Chlamydomonas reinhardtii CHLRE_12g546100v5 (Kinesin motor domain-containing protein)

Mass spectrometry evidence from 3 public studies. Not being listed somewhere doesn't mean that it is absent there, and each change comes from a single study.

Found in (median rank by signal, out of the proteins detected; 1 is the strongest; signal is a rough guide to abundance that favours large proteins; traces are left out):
cultured cells | no. 7200 of 11000 (1 study)

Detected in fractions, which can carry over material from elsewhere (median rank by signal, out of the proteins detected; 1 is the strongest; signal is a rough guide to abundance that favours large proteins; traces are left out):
cultured cells, cilia | no. 110 of 820 (1 study)
cilia | no. 220 of 1100 (1 study)